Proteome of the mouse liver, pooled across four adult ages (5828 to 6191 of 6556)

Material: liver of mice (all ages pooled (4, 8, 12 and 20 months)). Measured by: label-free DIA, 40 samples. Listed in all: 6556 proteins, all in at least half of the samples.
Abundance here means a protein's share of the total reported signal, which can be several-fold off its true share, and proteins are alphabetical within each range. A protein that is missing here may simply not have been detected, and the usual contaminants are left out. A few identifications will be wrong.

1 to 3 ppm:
- Abcd4 – Lysosomal cobalamin transporter ABCD4 [O89016]
- Abcg5 – ATP-binding cassette sub-family G member 5 [Q99PE8]
- Abhd4 – (Lyso)-N-acylphosphatidylethanolamine lipase [Q8VD66]
- Adipor2 – Adiponectin receptor protein 2 [Q8BQS5]
- Alg3 – Dol-P-Man:Man(5)GlcNAc(2)-PP-Dol alpha-1,3-mannosyltransferase [Q8K2A8]
- Amy1 – Alpha-amylase 1 [P00687]
- Apbb2 – Amyloid beta precursor protein binding family B member 2 [Q9DBR4]
- Apcs – Serum amyloid P-component [P12246]
- Aplf – Aprataxin and PNK-like factor [Q9D842]
- Ar – Androgen receptor [P19091]
- Arhgef15 – Rho guanine nucleotide exchange factor 15 [Q5FWH6]
- Arhgef40 – Rho guanine nucleotide exchange factor 40 [Q3UPH7]
- Arhgef6 – Rho guanine nucleotide exchange factor 6 [Q8K4I3]
- Arid4b – AT-rich interactive domain-containing protein 4B [A2CG63]
- Arr3 – Arrestin-C [Q9EQP6]
- Arrb2 – Beta-arrestin-2 [Q91YI4]
- Arsg – Arylsulfatase G [Q3TYD4]
- Asah2 – Neutral ceramidase [Q9JHE3]
- Atg4a – Cysteine protease ATG4A [Q8C9S8]
- Atp7b – Copper-transporting ATPase 2 [Q64446]
- Atpaf1 – ATP synthase mitochondrial F1 complex assembly factor 1 [Q811I0]
- Atrn – Attractin [Q9WU60]
- Azi2 – 5-azacytidine-induced protein 2 [Q9QYP6]
- B4galnt1 – Beta-1,4 N-acetylgalactosaminyltransferase 1 [Q09200]
- Bcar3 – Breast cancer anti-estrogen resistance protein 3 homolog [Q9QZK2]
- Bcl2l11 – Bcl-2-like protein 11 [O54918]
- Bnip2 – BCL2/adenovirus E1B 19 kDa protein-interacting protein 2 [O54940]
- Bri3 – Membrane protein BRI3 [P28662]
- Card19 – Caspase recruitment domain-containing protein 19 [Q9D1I2]
- Cavin3 – Caveolae-associated protein 3 [Q91VJ2]
- Ccdc102a – Coiled-coil domain-containing protein 102A [Q3TMW1]
- Cd40 – Tumor necrosis factor receptor superfamily member 5 [P27512]
- Cdkl5 – Cyclin-dependent kinase-like 5 [Q3UTQ8]
- Cep68 – Centrosomal protein of 68 kDa [Q8C0D9]
- Cgrrf1 – Cell growth regulator with RING finger domain protein 1 [Q8BMJ7]
- Chrac1 – Chromatin accessibility complex protein 1 [Q9JKP8]
- Ciz1 – CDKN1A-interacting zinc finger protein 1 [A2AN61]
- Clasrp – CLK4-associating serine/arginine rich protein [Q8CFC7]
- Cnep1r1 – Nuclear envelope phosphatase-regulatory subunit 1 [Q3UJ81]
- Cnot7 – CCR4-NOT transcription complex subunit 7 [Q60809]
- Cog1 – Conserved oligomeric Golgi complex subunit 1 [Q9Z160]
- Cog6 – Conserved oligomeric Golgi complex subunit 6 [Q8R3I3]
- Cog7 – Conserved oligomeric Golgi complex subunit 7 [Q3UM29]
- Cog8 – Conserved oligomeric Golgi complex subunit 8 [Q9JJA2]
- Commd5 – COMM domain-containing protein 5 [Q8R395]
- Cops7b – COP9 signalosome complex subunit 7b [Q8BV13]
- Ctbs – Di-N-acetylchitobiase [Q8R242]
- Ctso – Cathepsin O [Q8BM88]
- Cwc22 – Pre-mRNA-splicing factor CWC22 homolog [Q8C5N3]
- Cxcl12 – Stromal cell-derived factor 1 [P40224]
- Cyp2u1 – Cytochrome P450 2U1 [Q9CX98]
- Dapk2 – Death-associated protein kinase 2 [Q8VDF3]
- Ddx41 – Probable ATP-dependent RNA helicase DDX41 [Q91VN6]
- Ddx56 – Probable ATP-dependent RNA helicase DDX56 [Q9D0R4]
- Depdc7 – DEP domain-containing protein 7 [Q91WS7]
- Dhx58 – ATP-dependent RNA helicase DHX58 [Q99J87]
- Dis3 – Exosome complex exonuclease RRP44 [Q9CSH3]
- Dkk3 – Dickkopf-related protein 3 [Q9QUN9]
- Dlc1 – Rho GTPase-activating protein 7 [Q9R0Z9]
- Dmac1 – Distal membrane-arm assembly complex protein 1 [Q9CQ00]
- Dnmt3a – DNA (cytosine-5)-methyltransferase 3A [O88508]
- Dock11 – Dedicator of cytokinesis protein 11 [A2AF47]
- Dusp22 – Dual specificity protein phosphatase 22 [Q99N11]
- Eef1akmt1 – EEF1A lysine methyltransferase 1 [Q9CY45]
- Ehmt1 – Histone-lysine N-methyltransferase EHMT1 [Q5DW34]
- Eif1ad – Probable RNA-binding protein EIF1AD [Q3THJ3]
- Eif1b – Eukaryotic translation initiation factor 1b [Q9CXU9]
- Elf2 – ETS-related transcription factor Elf-2 [Q9JHC9]
- Elovl1 – Very long chain fatty acid elongase 1 [Q9JLJ5]
- Elp4 – Elongator complex protein 4 [Q9ER73]
- Entr1 – Endosome-associated-trafficking regulator 1 [A2AIW0]
- Ep400 – E1A-binding protein p400 [Q8CHI8]
- Epm2a – Laforin [Q9WUA5]
- Exosc3 – Exosome complex component RRP40 [Q7TQK4]
- Exph5 – Exophilin-5 [Q0VAV2]
- Fam124a – Family with sequence similarity 124, member A [D3Z5V4]
- Fam171a2 – Protein FAM171A2 [A2A699]
- Fam222b – Protein FAM222B [Q6P539]
- Fbxl8 – F-box/LRR-repeat protein 8 [Q8CIG9]
- Fbxw9 – F-box and WD-40 domain protein 9 [F8VPX2]
- Fcn1 – Ficolin-1 [O70165]
- Filip1l – Filamin A-interacting protein 1-like [Q6P6L0]
- Fntb – Protein farnesyltransferase subunit beta [Q8K2I1]
- Foxa2 – Hepatocyte nuclear factor 3-beta [P35583]
- Frmd4a – FERM domain-containing protein 4A [Q8BIE6]
- Frmpd4 – FERM and PDZ domain-containing protein 4 [A2AFR3]
- Gba2 – Non-lysosomal glucosylceramidase [Q69ZF3]
- Gcgr – Glucagon receptor [Q61606]
- Gdap2 – Ganglioside-induced differentiation-associated protein 2 [Q9DBL2]
- Gorab – RAB6-interacting golgin [Q8BRM2]
- Gpr155 – Lysosomal cholesterol signaling protein [A2AWR3]
- Gse1 – Genetic suppressor element 1 [Q3U3C9]
- Gsk3a – Glycogen synthase kinase-3 alpha [Q2NL51]
- Gtf3c6 – General transcription factor 3C polypeptide 6 [Q9D8P7]
- Gxylt1 – Glucoside xylosyltransferase 1 [Q3UHH8]
- H2bc21/H2bc26/H2bu2 – Histone H2B type 2-E [Q64524]
- Hdac5 – Histone deacetylase 5 [Q9Z2V6]
- Heatr5b – HEAT repeat-containing protein 5B [Q8C547]
- Helb – DNA helicase B [Q6NVF4]
- Helz – Probable helicase with zinc finger domain [Q6DFV5]
- Hk3 – Hexokinase-3 [Q3TRM8]
- Hps5 – BLOC-2 complex member HPS5 [P59438]
- Hsd3b2 – 3 beta-hydroxysteroid dehydrogenase/Delta 5-->4-isomerase type 2 [P26149]
- Hspa12b – Heat shock 70 kDa protein 12B [Q9CZJ2]
- Icam2 – Intercellular adhesion molecule 2 [P35330]
- Icoslg – ICOS ligand [Q9JHJ8]
- Ighg3 – Immunoglobulin heavy constant gamma 3 [A0A075B5P5]
- Ighv5-17 – Immunoglobulin heavy variable 5-17 [A0A075B5R1]
- Igkv5-48 – Immunoglobulin kappa variable 5-48 [P01642]
- Ing3 – Inhibitor of growth protein 3 [Q8VEK6]
- Ino80c – INO80 complex subunit C [Q8BHA0]
- Inpp5a – Inositol polyphosphate-5-phosphatase A [Q7TNC9]
- Ints9 – Integrator complex subunit 9 [Q8K114]
- Itga9 – Integrin alpha-9 [B8JK39]
- Jarid2 – Protein Jumonji [Q62315]
- Kansl3 – KAT8 regulatory NSL complex subunit 3 [A2RSY1]
- Kct2 – Keratinocyte-associated transmembrane protein 2 [Q8K201]
- Kdelr2 – ER lumen protein-retaining receptor 2 [Q9CQM2]
- Kdr – Vascular endothelial growth factor receptor 2 [P35918]
- Keap1 – Kelch-like ECH-associated protein 1 [Q9Z2X8]
- Kiaa2013 – Uncharacterized protein KIAA2013 [Q91X21]
- Kmt2c – Histone-lysine N-methyltransferase 2C [Q8BRH4]
- Lats1 – Serine/threonine-protein kinase LATS1 [Q8BYR2]
- Leprot – Leptin receptor gene-related protein [O89013]
- Limch1 – LIM and calponin homology domains-containing protein 1 [Q3UH68]
- Lipt2 – Octanoyl-[acyl-carrier-protein]:protein N-octanoyltransferase LIPT2, mitochondrial [Q9D009]
- Lrp1b – Low-density lipoprotein receptor-related protein 1B [Q9JI18]
- Maz – Myc-associated zinc finger protein [P56671]
- Mcmbp – Mini-chromosome maintenance complex-binding protein [Q8R3C0]
- Mcur1 – Mitochondrial calcium uniporter regulator 1 [Q9CXD6]
- Meak7 – MTOR-associated protein MEAK7 [Q8K0P3]
- Mettl13 – eEF1A lysine and N-terminal methyltransferase [Q91YR5]
- Mpo – Myeloperoxidase [P11247]
- Mroh1 – Maestro heat-like repeat-containing protein family member 1 [E0CZ22]
- Mtmr1 – Phosphatidylinositol-3-phosphate phosphatase MTMR1 [Q9Z2C4]
- Mtmr6 – Phosphatidylinositol-3,5-bisphosphate 3-phosphatase MTMR6 [Q8VE11]
- Myo1f – Unconventional myosin-If [P70248]
- Naa16 – N-alpha-acetyltransferase 16, NatA auxiliary subunit [Q9DBB4]
- Nab1 – NGFI-A-binding protein 1 [Q61122]
- Nacc1 – Nucleus accumbens-associated protein 1 [Q7TSZ8]
- Npm3 – Nucleoplasmin-3 [Q9CPP0]
- Nr1d1 – Nuclear receptor subfamily 1 group D member 1 [Q3UV55]
- Nr2c2 – Nuclear receptor subfamily 2 group C member 2 [P49117]
- Nradd – Death domain-containing membrane protein NRADD [Q8CJ26]
- Nrbp2 – Nuclear receptor-binding protein 2 [Q91V36]
- Nudt16l1 – Tudor-interacting repair regulator protein [Q8VHN8]
- Nup43 – Nucleoporin Nup43 [P59235]
- Nup88 – Nuclear pore complex protein Nup88 [Q8CEC0]
- Ovca2 – Esterase OVCA2 [Q9D7E3]
- P4ha1 – Prolyl 4-hydroxylase subunit alpha-1 [Q60715]
- Pafah1b3 – Platelet-activating factor acetylhydrolase IB subunit alpha1 [Q61205]
- Pdlim4 – PDZ and LIM domain protein 4 [P70271]
- Pear1 – Platelet endothelial aggregation receptor 1 [Q8VIK5]
- Pfkfb3 – 6-phosphofructo-2-kinase/fructose-2,6-biphosphatase 3 [A0A0A6YW89]
- Phc2 – Polyhomeotic-like protein 2 [Q9QWH1]
- Phldb3 – Pleckstrin homology-like domain, family B, member 3 [E9QAF4]
- Pi4kb – Phosphatidylinositol 4-kinase beta [Q8BKC8]
- Pigu – GPI-anchor transamidase component PIGU [Q8K358]
- Pikfyve – 1-phosphatidylinositol 3-phosphate 5-kinase [Q9Z1T6]
- Pip4k2a – Phosphatidylinositol 5-phosphate 4-kinase type-2 alpha [O70172]
- Plek – Pleckstrin [Q9JHK5]
- Plet1 – Placenta-expressed transcript 1 protein [Q8VEN2]
- Pofut1 – GDP-fucose protein O-fucosyltransferase 1 [Q91ZW2]
- Poglut1 – Protein O-glucosyltransferase 1 [Q8BYB9]
- Pole4 – DNA polymerase epsilon subunit 4 [Q9CQ36]
- Polr2g – DNA-directed RNA polymerase II subunit RPB7 [P62488]
- Ppp4r3b – Serine/threonine-protein phosphatase 4 regulatory subunit 3B [Q922R5]
- Prap1 – Proline-rich acidic protein 1 [Q80XD8]
- Prdm2 – PR domain-containing 2, with ZNF domain [A2A7B5]
- Prlr – Prolactin receptor [Q08501]
- Prob1 – Proline-rich basic protein 1 [A0A087WR45]
- Prr16 – Protein Largen [A3KMN5]
- Psmg4 – Proteasome assembly chaperone 4 [P0C7N9]
- Ptgfrn – Prostaglandin F2 receptor negative regulator [Q9WV91]
- Pwwp2a – PWWP domain-containing protein 2A [Q69Z61]
- Q80X32 – UPF0461 protein C5orf24 homolog
- Rab11fip4 – Rab11 family-interacting protein 4 [Q8BQP8]
- Rab12 – Ras-related protein Rab-12 [P35283]
- Rabac1 – Prenylated Rab acceptor protein 1 [Q9Z0S9]
- Raf1 – RAF proto-oncogene serine/threonine-protein kinase [Q99N57]
- Rbm19 – Probable RNA-binding protein 19 [Q8R3C6]
- Recql5 – ATP-dependent DNA helicase Q5 [Q8VID5]
- Rnf40 – E3 ubiquitin-protein ligase BRE1B [Q3U319]
- Robo1 – Roundabout homolog 1 [O89026]
- Rp2 – Protein XRP2 [Q9EPK2]
- Rpf2 – Ribosome production factor 2 homolog [Q9JJ80]
- Rsc1a1 – Regulatory solute carrier protein family 1 member 1 [Q9ER99]
- S1pr1 – Sphingosine 1-phosphate receptor 1 [O08530]
- Sall1 – Sal-like protein 1 [Q9ER74]
- Samd9l – Sterile alpha motif domain-containing protein 9-like [Q69Z37]
- Sarg – Specifically androgen-regulated gene protein [Q8BI29]
- Scamp2 – Secretory carrier-associated membrane protein 2 [Q9ERN0]
- Selp – P-selectin [Q01102]
- Septin6 – Septin-6 [Q9R1T4]
- Serinc1 – Serine incorporator 1 [Q9QZI8]
- Siglec1 – Sialoadhesin [Q62230]
- Sirt1 – NAD-dependent protein deacetylase sirtuin-1 [Q923E4]
- Slc11a2 – Natural resistance-associated macrophage protein 2 [P49282]
- Slc12a4 – Solute carrier family 12 member 4 [Q9JIS8]
- Slc17a2 – Sodium-dependent phosphate transport protein 3 [Q5SZA1]
- Slc22a4 – Solute carrier family 22 member 4 [Q9Z306]
- Slc25a24 – Mitochondrial adenyl nucleotide antiporter SLC25A24 [Q8BMD8]
- Slc2a1 – Solute carrier family 2, facilitated glucose transporter member 1 [P17809]
- Slc35e1 – Solute carrier family 35 member E1 [Q8CD26]
- Slc47a1 – Multidrug and toxin extrusion protein 1 [Q8K0H1]
- Smad4 – Mothers against decapentaplegic homolog 4 [P97471]
- Smim11 – Small integral membrane protein 11 [Q99J19]
- Snip1 – Smad nuclear-interacting protein 1 [Q8BIZ6]
- Snx14 – Sorting nexin-14 [Q8BHY8]
- Snx8 – Sorting nexin-8 [Q8CFD4]
- Sparcl1 – SPARC-like protein 1 [P70663]
- Spast – Spastin [Q9QYY8]
- Spi1 – Transcription factor PU.1 [P17433]
- Spp1 – Osteopontin [P10923]
- Sptb – Spectrin beta chain, erythrocytic [P15508]
- Ssh2 – Protein phosphatase Slingshot homolog 2 [Q5SW75]
- Strip1 – Striatin-interacting protein 1 [Q8C079]
- Stx3 – Syntaxin-3 [Q64704]
- Stxbp1 – Syntaxin-binding protein 1 [O08599]
- Supt7l – STAGA complex 65 subunit gamma [Q9CZV5]
- Synm – Synemin [Q70IV5]
- Synpo2 – Synaptopodin-2 [Q91YE8]
- Taf5 – Transcription initiation factor TFIID subunit 5 [Q8C092]
- Taf6 – Transcription initiation factor TFIID subunit 6 [Q62311]
- Tamm41 – Phosphatidate cytidylyltransferase, mitochondrial [Q3TUH1]
- Tbl3 – Transducin beta-like protein 3 [Q8C4J7]
- TCAIM – T-cell activation inhibitor, mitochondrial [Q66JZ4]
- Tfe3 – Transcription factor E3 [Q64092]
- Tfpt – TCF3 fusion partner homolog [Q3U1J1]
- Thap4 – Peroxynitrite isomerase THAP4 [Q6P3Z3]
- Thoc5 – THO complex subunit 5 homolog [Q8BKT7]
- Tmem129 – E3 ubiquitin-protein ligase TM129 [Q8K304]
- Tmem176b – Transmembrane protein 176B [Q9R1Q6]
- Tmem259 – Membralin [Q8CIV2]
- Tmem41b – Transmembrane protein 41B [Q8K1A5]
- Topors – E3 ubiquitin-protein ligase Topors [Q80Z37]
- Tor2a – Torsin-2A [Q8R1J9]
- Tprn – Taperin [A2AI08]
- Trim12a – Tripartite motif-containing protein 12A [Q99PQ1]
- Trmt61a – tRNA (adenine(58)-N(1))-methyltransferase catalytic subunit TRMT61A [Q80XC2]
- Ttc7a – Tetratricopeptide repeat protein 7A [Q8BGB2]
- Tymp – Thymidine phosphorylase [Q99N42]
- Ube2e2 – Ubiquitin-conjugating enzyme E2 E2 [Q91W82]
- Ube2q1 – Ubiquitin-conjugating enzyme E2 Q1 [Q7TSS2]
- Ube3c – Ubiquitin-protein ligase E3C [Q80U95]
- Ubr1 – E3 ubiquitin-protein ligase UBR1 [O70481]
- Uhrf2 – E3 ubiquitin-protein ligase UHRF2 [Q7TMI3]
- Vps13d – Vacuolar protein sorting 13D [B1ART1]
- Vps16 – Vacuolar protein sorting-associated protein 16 homolog [Q920Q4]
- Vps37b – Vacuolar protein sorting-associated protein 37B [Q8R0J7]
- Vps52 – Vacuolar protein sorting-associated protein 52 homolog [Q8C754]
- Vps72 – Vacuolar protein sorting-associated protein 72 homolog [Q62481]
- Vwce – von Willebrand factor C and EGF domain-containing protein [Q3U515]
- Vwde – von Willebrand factor D and EGF domain-containing protein [A0A0N4SVZ4]
- Wdtc1 – WD and tetratricopeptide repeats protein 1 [Q80ZK9]
- Zc3h8 – Zinc finger CCCH domain-containing protein 8 [Q9JJ48]
- Zeb2 – Zinc finger E-box-binding homeobox 2 [Q9R0G7]
- Zfp36 – mRNA decay activator protein ZFP36 [P22893]
- Zfp444 – Zinc finger protein 444 [Q3TDV8]
- Zfp644 – Zinc finger protein 644 [E9Q624]
- Zfp869 – Zinc finger protein 869 [Q9DC47]
- Zkscan3 – Zinc finger protein with KRAB and SCAN domains 3 [Q91VW9]
- Znf512 – Zinc finger protein 512 [Q69Z99]
- Znf592 – Zinc finger protein 592 [Q8BHZ4]
- Znf609 – Zinc finger protein 609 [Q8BZ47]

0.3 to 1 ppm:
- Abhd2 – Monoacylglycerol lipase ABHD2 [Q9QXM0]
- Adck1 – AarF domain-containing protein kinase 1 [Q9D0L4]
- Adcy9 – Adenylate cyclase type 9 [P51830]
- Akap10 – A-kinase anchor protein 10, mitochondrial [O88845]
- Anapc7 – Anaphase-promoting complex subunit 7 [Q9WVM3]
- Angptl4 – Angiopoietin-related protein 4 [Q9Z1P8]
- Arhgap6 – Rho GTPase-activating protein 6 [O54834]
- Arid4a – AT-rich interactive domain-containing protein 4A [F8VPQ2]
- Art4 – Ecto-ADP-ribosyltransferase 4 [Q9CRA0]
- Atad2 – ATPase family AAA domain-containing protein 2 [Q8CDM1]
- Axin1 – Axin-1 [O35625]
- Bmpr2 – Bone morphogenetic protein receptor type-2 [O35607]
- Brix1 – Ribosome biogenesis protein BRX1 homolog [Q9DCA5]
- Card10 – Caspase recruitment domain-containing protein 10 [P58660]
- Ccdc112 – Coiled-coil domain-containing protein 112 [A0AUP1]
- Ccdc174 – Coiled-coil domain-containing protein 174 [Q3U155]
- Ccnl1 – Cyclin-L1 [Q52KE7]
- Cd93 – Complement component C1q receptor [O89103]
- Cdc42ep3 – Cdc42 effector protein 3 [Q9CQC5]
- Ces1b – Carboxylic ester hydrolase [D3Z5G7]
- Col5a3 – Collagen type V alpha 3 chain [Q9JLI2]
- Cyp2j6 – Cytochrome P450 2J6 [O54750]
- Ddx51 – ATP-dependent RNA helicase DDX51 [Q6P9R1]
- Dmtn – Dematin [Q9WV69]
- Ergic2 – Endoplasmic reticulum-Golgi intermediate compartment protein 2 [Q9CR89]
- Fbxo38 – F-box only protein 38 [Q8BMI0]
- Fkbp7 – Peptidyl-prolyl cis-trans isomerase FKBP7 [O54998]
- Fnip1 – Folliculin-interacting protein 1 [Q68FD7]
- Foxj3 – Forkhead box protein J3 [Q8BUR3]
- Gemin2 – Gem-associated protein 2 [Q9CQQ4]
- Gle1 – mRNA export factor GLE1 [Q8R322]
- Gpat3 – Glycerol-3-phosphate acyltransferase 3 [Q8C0N2]
- Gpr180 – Integral membrane protein GPR180 [Q8BPS4]
- Gtf3c4 – General transcription factor 3C polypeptide 4 [Q8BMQ2]
- Ifit1 – Antiviral innate immune response effector IFIT1 [Q64282]
- Ighv5-16 – Immunoglobulin heavy variable 5-16 [A0A075B5R0]
- Ighv9-3 – Immunoglobulin heavy variable V9-3 [A0A0B4J1J5]
- Igkv4-57 – Immunoglobulin kappa variable 4-57 [A0A0A6YYE7]
- Inafm2 – InaF motif-containing 2 [A0A1L1STD6]
- Ing2 – Inhibitor of growth protein 2 [Q9ESK4]
- Ints5 – Integrator complex subunit 5 [Q8CHT3]
- Irgm2 – Immunity-related GTPase family M protein 2 [A0A140LIF8]
- Jmjd1c – Probable JmjC domain-containing histone demethylation protein 2C [Q69ZK6]
- Kdm2a – Lysine-specific demethylase 2A [P59997]
- Klf12 – Krueppel-like factor 12 [O35738]
- Leng8 – Leukocyte receptor cluster member 8 homolog [Q8CBY3]
- Map4k4 – Mitogen-activated protein kinase kinase kinase kinase 4 [P97820]
- Mapk8ip3 – C-Jun-amino-terminal kinase-interacting protein 3 [Q9ESN9]
- Mlst8 – Target of rapamycin complex subunit LST8 [Q9DCJ1]
- Mtmr14 – Phosphatidylinositol-3,5-bisphosphate 3-phosphatase MTMR14 [Q8VEL2]
- Mvb12a – Multivesicular body subunit 12A [Q78HU3]
- Myo7a – Unconventional myosin-VIIa [P97479]
- Ndc1 – Nucleoporin NDC1 [Q8VCB1]
- Nelfcd – Negative elongation factor D [Q922L6]
- Nfatc2ip – NFATC2-interacting protein [O09130]
- Nopchap1 – NOP protein chaperone 1 [Q9CX66]
- Nrbp1 – Nuclear receptor-binding protein [Q99J45]
- Nup37 – Nucleoporin Nup37 [Q9CWU9]
- Pacs2 – Phosphofurin acidic cluster sorting protein 2 [Q3V3Q7]
- Pars2 – Probable proline--tRNA ligase, mitochondrial [Q8CFI5]
- Pdpk1 – 3-phosphoinositide-dependent protein kinase 1 [Q9Z2A0]
- Pet100 – Protein PET100 homolog, mitochondrial [P0DJE0]
- Plcb4 – Phospholipase C, beta 4 [A2AT93]
- Plp2 – Proteolipid protein 2 [Q9R1Q7]
- Ppm1k – Protein phosphatase Mn(2+)-dependent 1K [Q8BXN7]
- Ppp2r1b – Serine/threonine-protein phosphatase 2A 65 kDa regulatory subunit A beta isoform [Q7TNP2]
- Pros1 – Vitamin K-dependent protein S [Q08761]
- Ptprcap – Protein tyrosine phosphatase receptor type C-associated protein [Q64697]
- Pus7 – Pseudouridylate synthase 7 homolog [Q91VU7]
- Rab3d – Ras-related protein Rab-3D [P35276]
- Rb1cc1 – RB1-inducible coiled-coil protein 1 [Q9ESK9]
- Rcl1 – RNA 3'-terminal phosphate cyclase-like protein [Q9JJT0]
- Ripk2 – Receptor-interacting serine/threonine-protein kinase 2 [P58801]
- Sbno1 – Protein strawberry notch homolog 1 [Q689Z5]
- Slc30a7 – Zinc transporter 7 [Q9JKN1]
- Smarcal1 – SWI/SNF-related matrix-associated actin-dependent regulator of chromatin subfamily A-like protein 1 [Q8BJL0]
- Sox6 – Transcription factor SOX-6 [P40645]
- Spn – Leukosialin [P15702]
- Ss18l1 – Calcium-responsive transactivator [Q8BW22]
- Ssna1 – Microtubule nucleation factor SSNA1 [Q9JJ94]
- Sun1 – SUN domain-containing protein 1 [Q9D666]
- Surf2 – Surfeit locus protein 2 [P09926]
- Tax1bp3 – Tax1-binding protein 3 [Q9DBG9]
- Tbck – TBC domain-containing protein kinase-like protein [Q8BM85]
- Tmem209 – Transmembrane protein 209 [Q8BRG8]
- Tmem230 – Transmembrane protein 230 [Q8CIB6]
- Toe1 – Target of EGR1 protein 1 [Q9D2E2]
- Trappc13 – Trafficking protein particle complex subunit 13 [Q3TIR1]
- Trmt6 – tRNA (adenine(58)-N(1))-methyltransferase non-catalytic subunit TRM6 [Q8CE96]
- Trpm7 – Transient receptor potential cation channel subfamily M member 7 [Q923J1]
- Tubb1 – Tubulin beta-1 chain [A2AQ07]
- Usp34 – Ubiquitin carboxyl-terminal hydrolase 34 [Q6ZQ93]
- Vps18 – Vacuolar protein sorting-associated protein 18 homolog [Q8R307]
- Wdr43 – WD repeat-containing protein 43 [Q6ZQL4]
- Wdr46 – WD repeat-containing protein 46 [Q9Z0H1]
- Zfc3h1 – Zinc finger, C3H1-type-containing [B2RT41]
- Zfx – Zinc finger X-chromosomal protein [P17012]
- Znf622 – Cytoplasmic 60S subunit biogenesis factor ZNF622 [Q91VY9]
- Zswim8 – Zinc finger SWIM domain-containing protein 8 [Q3UHH1]